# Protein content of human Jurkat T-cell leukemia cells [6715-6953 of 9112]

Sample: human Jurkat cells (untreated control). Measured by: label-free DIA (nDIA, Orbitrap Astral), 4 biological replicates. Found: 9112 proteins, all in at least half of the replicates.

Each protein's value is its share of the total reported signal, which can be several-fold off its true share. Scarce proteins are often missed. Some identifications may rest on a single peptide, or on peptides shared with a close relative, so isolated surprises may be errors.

Large ribosomal subunit protein mL52 (MRPL52): 6.4 ppm; Tripartite motif-containing protein 5 (TRIM5): 6.4 ppm; LIM domain only protein 3 (LMO3): 6.4 ppm; Phosphatidylinositol-3,5-bisphosphate 3-phosphatase MTMR4 (MTMR4): 6.4 ppm; Triple QxxK/R motif-containing protein (TRIQK): 6.4 ppm; PWWP domain-containing protein 2A (PWWP2A): 6.4 ppm; Zinc finger and BTB domain-containing protein 9 (ZBTB9): 6.4 ppm; FAD-dependent oxidoreductase domain-containing protein 2 (FOXRED2): 6.4 ppm; Zinc finger FYVE domain-containing protein 9 (ZFYVE9): 6.4 ppm; Zinc finger CCCH domain-containing protein 3 (ZC3H3): 6.4 ppm; Coiled-coil domain-containing protein 167 (CCDC167): 6.4 ppm; E3 ubiquitin-protein ligase Topors (TOPORS): 6.3 ppm; ATP-dependent RNA helicase DDX19B (DDX19B): 6.3 ppm; Regulator of G-protein signaling 19 (RGS19): 6.3 ppm; Arylsulfatase A (ARSA): 6.3 ppm; Mitochondrial import inner membrane translocase subunit Tim17-A (TIMM17A): 6.3 ppm; Catenin delta-1 (CTNND1): 6.3 ppm; Outer dense fiber protein 2 (ODF2): 6.3 ppm; DNA-binding protein RFX7 (RFX7): 6.3 ppm; Exonuclease 1 (EXO1): 6.3 ppm; Gamma-secretase subunit PEN-2 (PSENEN): 6.3 ppm; All-trans retinoic acid-induced differentiation factor (ATRAID): 6.3 ppm; Stathmin-3 (STMN3): 6.3 ppm; Interleukin-1 receptor accessory protein (IL1RAP): 6.3 ppm.
Solute carrier family 2, facilitated glucose transporter member 3 (SLC2A3): 6.3 ppm; Tumor protein p53-inducible protein 11 (TP53I11): 6.3 ppm; Selenocysteine insertion sequence-binding protein 2-like (SECISBP2L): 6.3 ppm; Centrosomal protein POC5 (POC5): 6.3 ppm; Zinc finger protein 136 (ZNF136): 6.3 ppm; Neogenin (NEO1): 6.3 ppm; Trafficking protein particle complex subunit 6A (TRAPPC6A): 6.3 ppm; Unconventional myosin-XIX (MYO19): 6.3 ppm; Diacylglycerol kinase epsilon (DGKE): 6.3 ppm; Optineurin (OPTN): 6.3 ppm; TBC1 domain family member 23 (TBC1D23): 6.3 ppm; NADPH-dependent 3-demethoxyubiquinone 3-hydroxylase, mitochondrial (COQ7): 6.3 ppm; THAP domain-containing protein 7 (THAP7): 6.3 ppm; RWD domain-containing protein 2B (RWDD2B): 6.3 ppm; Alpha-catulin (CTNNAL1): 6.3 ppm; Zinc finger protein 92 (ZNF92): 6.3 ppm; Peroxisomal trans-2-enoyl-CoA reductase (PECR): 6.3 ppm; 5-phosphohydroxy-L-lysine phospho-lyase (PHYKPL): 6.3 ppm; Serine/threonine-protein kinase Nek4 (NEK4): 6.3 ppm; Platelet-activating factor acetylhydrolase 2, cytoplasmic (PAFAH2): 6.3 ppm; Protein CREG1 (CREG1): 6.3 ppm; PAN2-PAN3 deadenylation complex subunit PAN3 (PAN3): 6.3 ppm; H(+)/Cl(-) exchange transporter 6 (CLCN6): 6.2 ppm; Mitochondrial ubiquitin ligase activator of NFKB 1 (MUL1): 6.2 ppm.
Muscleblind-like protein 3 (MBNL3): 6.2 ppm; 1-acylglycerol-3-phosphate O-acyltransferase ABHD5 (ABHD5): 6.2 ppm; BTB/POZ domain-containing protein KCTD1 (KCTD1): 6.2 ppm; Transcription factor 4 (TCF4): 6.2 ppm; Rab11 family-interacting protein 5 (RAB11FIP5): 6.2 ppm; Kelch domain-containing protein 2 (KLHDC2): 6.2 ppm; Dual specificity mitogen-activated protein kinase kinase 5 (MAP2K5): 6.2 ppm; Phosphatidate phosphatase LPIN1 (LPIN1): 6.2 ppm; Putative protein N-methyltransferase FAM86B2 (FAM86B2/FAM86B1): 6.2 ppm; Ubiquitin carboxyl-terminal hydrolase 38 (USP38): 6.2 ppm; H(+)/Cl(-) exchange transporter 5 (CLCN5): 6.2 ppm; Membrane-bound transcription factor site-1 protease (MBTPS1): 6.2 ppm; Tetratricopeptide repeat protein 14 (TTC14): 6.2 ppm; Protein FAM110C (FAM110C): 6.2 ppm; Suppressor APC domain-containing protein 2 (SAPCD2): 6.2 ppm; Transcription factor 20 (TCF20): 6.2 ppm; Transmembrane protein 50B (TMEM50B): 6.2 ppm; Nucleic acid dioxygenase ALKBH1 (ALKBH1): 6.2 ppm; Inositol polyphosphate-5-phosphatase A (INPP5A): 6.2 ppm; PHD finger protein 21A (PHF21A): 6.2 ppm; Transcription factor E3 (TFE3): 6.2 ppm; Disks large homolog 5 (DLG5): 6.2 ppm; Growth arrest-specific protein 7 (GAS7): 6.2 ppm; F-box only protein 21 (FBXO21): 6.2 ppm.
Coiled-coil domain-containing protein 32 (CCDC32): 6.2 ppm; Cochlin (COCH): 6.2 ppm; FHF complex subunit HOOK-interacting protein 2B (FHIP2B): 6.2 ppm; Ubiquitin carboxyl-terminal hydrolase 46 (USP46): 6.2 ppm; Beta-1,4-galactosyltransferase 6 (B4GALT6): 6.2 ppm; ATP-binding cassette sub-family C member 2 (ABCC2): 6.1 ppm; Protein mono-ADP-ribosyltransferase PARP10 (PARP10): 6.1 ppm; Flt3-interacting zinc finger protein 1 (FIZ1): 6.1 ppm; Ankyrin repeat domain-containing protein 16 (ANKRD16): 6.1 ppm; Zinc finger SWIM domain-containing protein 8 (ZSWIM8): 6.1 ppm; Manganese-dependent ADP-ribose/CDP-alcohol diphosphatase (ADPRM): 6.1 ppm; Pituitary homeobox 2 (PITX2): 6.1 ppm; High mobility group nucleosome-binding domain-containing protein 4 (HMGN4): 6.1 ppm; Bridge-like lipid transfer protein family member 1 (BLTP1): 6.1 ppm; Neutral amino acid transporter 9 (SLC38A9): 6.1 ppm; E3 SUMO-protein ligase ZNF451 (ZNF451): 6.1 ppm; Caspase recruitment domain-containing protein 11 (CARD11): 6.1 ppm; Alpha-1,6-mannosylglycoprotein 6-beta-N-acetylglucosaminyltransferase A (MGAT5): 6.1 ppm; Large ribosomal subunit protein mL42 (MRPL42): 6.1 ppm; DNA helicase MCM9 (MCM9): 6.1 ppm; Tubulin-specific chaperone cofactor E-like protein (TBCEL): 6.1 ppm; Lysosomal cobalamin transporter ABCD4 (ABCD4): 6.1 ppm; Transient receptor potential cation channel subfamily M member 7 (TRPM7): 6.1 ppm; Transcription factor E2F3 (E2F3): 6.1 ppm.
Protein FAM234A (FAM234A): 6.1 ppm; Solute carrier family 26 member 6 (SLC26A6): 6.1 ppm; Zinc finger protein 524 (ZNF524): 6.1 ppm; Probable RNA/DNA demethylase ALKBH6 (ALKBH6): 6.1 ppm; Ras-related protein Rab-3A (RAB3A): 6.1 ppm; CCR4-NOT transcription complex subunit 8 (CNOT8): 6.1 ppm; Myc proto-oncogene protein (MYC): 6.1 ppm; Intraflagellar transport protein 57 homolog (IFT57): 6 ppm; Peptide chain release factor 1, mitochondrial (MTRF1): 6 ppm; Zinc finger protein 813 (ZNF813): 6 ppm; Myocyte-specific enhancer factor 2A (MEF2A): 6 ppm; Cofilin-2 (CFL2): 6 ppm; PRELI domain-containing protein 1, mitochondrial (PRELID1): 6 ppm; Neurogenic locus notch homolog protein 1 (NOTCH1): 6 ppm; Uncharacterized protein KIAA0232 (KIAA0232): 6 ppm; FAD-linked sulfhydryl oxidase ALR (GFER): 6 ppm; E3 ubiquitin-protein ligase MARCHF6 (MARCHF6): 6 ppm; Protein TMEPAI (PMEPA1): 6 ppm; Protein kinase C eta type (PRKCH): 6 ppm; Melanoma-associated antigen D4 (MAGED4): 6 ppm; Polyhomeotic-like protein 1 (PHC1): 6 ppm; Mid1-interacting protein 1 (MID1IP1): 6 ppm; Solute carrier family 66 member 3 (SLC66A3): 6 ppm; INO80 complex subunit E (INO80E): 6 ppm.
Tubulin--tyrosine ligase (TTL): 6 ppm; Serine/threonine/tyrosine-interacting protein (STYX): 6 ppm; Pentatricopeptide repeat-containing protein 2, mitochondrial (PTCD2): 6 ppm; Putative PIP5K1A and PSMD4-like protein (PIPSL): 6 ppm; Tudor domain-containing protein 15 (TDRD15): 6 ppm; MTOR-associated protein MEAK7 (MEAK7): 6 ppm; Putative Ras-related protein Rab-1C (RAB1C): 6 ppm; Uncharacterized protein NKAPD1 (NKAPD1): 6 ppm; Autophagy-related protein 2 homolog A (ATG2A): 6 ppm; Fanconi anemia group G protein (FANCG): 6 ppm; Pro-interleukin-16 (IL16): 6 ppm; 3'-5' RNA nuclease TATDN2 (TATDN2): 5.9 ppm; 3-phosphoinositide-dependent protein kinase 1 (PDPK1): 5.9 ppm; KAT8 regulatory NSL complex subunit 2 (KANSL2): 5.9 ppm; Intraflagellar transport protein 56 (IFT56): 5.9 ppm; Secretory carrier-associated membrane protein 4 (SCAMP4): 5.9 ppm; Zinc fingers and homeoboxes protein 2 (ZHX2): 5.9 ppm; Epsin-2 (EPN2): 5.9 ppm; DDB1- and CUL4-associated factor 15 (DCAF15): 5.9 ppm; Tetraspanin-15 (TSPAN15): 5.9 ppm; Protein CBFA2T3 (CBFA2T3): 5.9 ppm; Zinc finger protein 48 (ZNF48): 5.9 ppm; WD repeat, SAM and U-box domain-containing protein 1 (WDSUB1): 5.9 ppm; TCF3 fusion partner (TFPT): 5.9 ppm.
G-protein coupled receptor-associated protein LMBRD2 (LMBRD2): 5.9 ppm; Protein phosphatase 1 regulatory subunit 3D (PPP1R3D): 5.9 ppm; SNF-related serine/threonine-protein kinase (SNRK): 5.9 ppm; tRNA-specific adenosine deaminase 1 (ADAT1): 5.9 ppm; CLK4-associating serine/arginine rich protein (CLASRP): 5.9 ppm; Gamma-interferon-inducible lysosomal thiol reductase (IFI30): 5.9 ppm; Centromere protein K (CENPK): 5.9 ppm; Breast cancer metastasis-suppressor 1 (BRMS1): 5.9 ppm; Dolichol kinase (DOLK): 5.9 ppm; Sphingosine kinase 2 (SPHK2): 5.9 ppm; AP-3 complex subunit sigma-2 (AP3S2): 5.9 ppm; E3 ubiquitin-protein ligase RNF10 (RNF10): 5.9 ppm; Vacuolar fusion protein MON1 homolog A (MON1A): 5.9 ppm; Zinc transporter ZIP6 (SLC39A6): 5.9 ppm; MAP kinase-interacting serine/threonine-protein kinase 1 (MKNK1): 5.9 ppm; TBC domain-containing protein kinase-like protein (TBCK): 5.9 ppm; Zinc finger protein 732 (ZNF732): 5.9 ppm; Homeobox protein cut-like 2 (CUX2): 5.9 ppm; Calmodulin-lysine N-methyltransferase (CAMKMT): 5.9 ppm; Tetratricopeptide repeat protein 9A (TTC9): 5.9 ppm; Protein FAM222B (FAM222B): 5.9 ppm; G/T mismatch-specific thymine DNA glycosylase (TDG): 5.9 ppm; Protein-tyrosine sulfotransferase 2 (TPST2): 5.9 ppm; AT-rich interactive domain-containing protein 5B (ARID5B): 5.8 ppm.
Mitogen-activated protein kinase kinase kinase 9 (MAP3K9): 5.8 ppm; Polypeptide N-acetylgalactosaminyltransferase 10 (GALNT10): 5.8 ppm; Decapping and exoribonuclease protein (DXO): 5.8 ppm; TBC1 domain family member 31 (TBC1D31): 5.8 ppm; Myotubularin-related protein 10 (MTMR10): 5.8 ppm; Queuosine-tRNA galactosyltransferase (B3GNTL1): 5.8 ppm; Creatine kinase M-type (CKM): 5.8 ppm; Transcription initiation factor IIA subunit 2 (GTF2A2): 5.8 ppm; Nicotinamide riboside kinase 1 (NMRK1): 5.8 ppm; Histone H2A type 2-A (H2AC18): 5.8 ppm; Zinc finger protein 691 (ZNF691): 5.8 ppm; Choline/ethanolamine kinase (CHKB): 5.8 ppm; Serine/threonine-protein kinase 33 (STK33): 5.8 ppm; Protein-lysine N-methyltransferase SMYD4 (SMYD4): 5.8 ppm; Dehydrodolichyl diphosphate synthase complex subunit NUS1 (NUS1): 5.8 ppm; Transcription factor HIVEP3 (HIVEP3): 5.8 ppm; DENN domain-containing protein 2D (DENND2D): 5.8 ppm; Tumor necrosis factor receptor superfamily member 6 (FAS): 5.8 ppm; Torsin-2A (TOR2A): 5.8 ppm; HMG domain-containing protein 4 (HMGXB4): 5.8 ppm; Phospholipid scramblase 3 (PLSCR3): 5.8 ppm; Electrogenic sodium bicarbonate cotransporter 1 (SLC4A4): 5.8 ppm; Protrudin (ZFYVE27): 5.8 ppm; Ensconsin (MAP7): 5.8 ppm.
Mitochondrial nicotinamide adenine dinucleotide transporter SLC25A52 (SLC25A52): 5.8 ppm; G patch domain-containing protein 2 (GPATCH2): 5.8 ppm; DDB1- and CUL4-associated factor 6 (DCAF6): 5.8 ppm; Caspase recruitment domain-containing protein 8 (CARD8): 5.8 ppm; E3 ubiquitin-protein ligase E3D (UBE3D): 5.7 ppm; Tetraspanin-3 (TSPAN3): 5.7 ppm; Proline-rich protein 12 (PRR12): 5.7 ppm; Glucocorticoid modulatory element-binding protein 1 (GMEB1): 5.7 ppm; Transcription elongation factor A protein-like 4 (TCEAL4): 5.7 ppm; BTB/POZ domain-containing protein KCTD3 (KCTD3): 5.7 ppm; Translocating chain-associated membrane protein 2 (TRAM2): 5.7 ppm; Transmembrane protein 242 (TMEM242): 5.7 ppm; Zinc finger protein 646 (ZNF646): 5.7 ppm; Rho family-interacting cell polarization regulator 2 (RIPOR2): 5.7 ppm; Protein tweety homolog 3 (TTYH3): 5.7 ppm; Zinc finger CCHC domain-containing protein 10 (ZCCHC10): 5.7 ppm; Intraflagellar transport protein 70A (IFT70A): 5.7 ppm; Sialate O-acetylesterase (SIAE): 5.7 ppm; DNA-directed DNA/RNA polymerase mu (POLM): 5.7 ppm; Histidine protein methyltransferase 1 homolog (METTL18): 5.7 ppm; Ras-related protein Rab-11A (RAB11A): 5.7 ppm; DENN domain-containing protein 10 (DENND10): 5.7 ppm; Transmembrane protein 138 (TMEM138): 5.7 ppm; FHF complex subunit HOOK-interacting protein 1B (FHIP1B): 5.7 ppm.
Solute carrier family 35 member F5 (SLC35F5): 5.7 ppm; Paired box protein Pax-9 (PAX9): 5.7 ppm; Eukaryotic translation initiation factor 2-alpha kinase 3 (EIF2AK3): 5.7 ppm; Ribonuclease P protein subunit p21 (RPP21): 5.7 ppm; Dipeptidyl peptidase 8 (DPP8): 5.7 ppm; Runt-related transcription factor 3 (RUNX3): 5.7 ppm; Ceramide synthase 5 (CERS5): 5.7 ppm; R3H domain-containing protein 4 (R3HDM4): 5.7 ppm; Ras and Rab interactor-like protein (RINL): 5.7 ppm; Uncharacterized protein FAM241A (FAM241A): 5.7 ppm; Trimethyllysine dioxygenase, mitochondrial (TMLHE): 5.7 ppm; RE1-silencing transcription factor (REST): 5.7 ppm; Allograft inflammatory factor 1-like (AIF1L): 5.7 ppm; Microtubule cross-linking factor 2 (MTCL2): 5.7 ppm; E3 ubiquitin-protein ligase RNF5 (RNF5): 5.7 ppm; Protein phosphatase 1 regulatory subunit 37 (PPP1R37): 5.7 ppm; Zinc finger and BTB domain-containing protein 1 (ZBTB1): 5.7 ppm; Zinc finger protein 82 homolog (ZFP82): 5.7 ppm; Signal transducer and activator of transcription 4 (STAT4): 5.7 ppm; Dystrobrevin alpha (DTNA): 5.6 ppm; E3 ubiquitin-protein ligase MIB1 (MIB1): 5.6 ppm; DNA endonuclease RBBP8 (RBBP8): 5.6 ppm; tRNA N(3)-cytidine methyltransferase METTL8, mitochondrial (METTL8): 5.6 ppm.